# CTHT_0049000 Coatomer subunit alpha in Chaetomium thermophilum

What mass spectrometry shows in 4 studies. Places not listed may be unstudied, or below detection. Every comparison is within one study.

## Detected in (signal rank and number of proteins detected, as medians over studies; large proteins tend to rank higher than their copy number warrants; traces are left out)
mycelium: no. 160 of 3700 (1 study)
cultured cells: no. 800 of 5000 (1 study)

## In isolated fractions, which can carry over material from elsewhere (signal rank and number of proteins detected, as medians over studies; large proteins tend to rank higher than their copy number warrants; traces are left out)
cultured cells, high-molecular-weight SEC fractions: no. 200 of 3000 (1 study)

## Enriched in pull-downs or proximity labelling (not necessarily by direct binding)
SND3-TwinStrep/CCDC47-FLAG pull-down vs wild-type control pull-down, in anti-FLAG pull-downs from Chaetomium thermophilum membranes: 2.3× (n=4)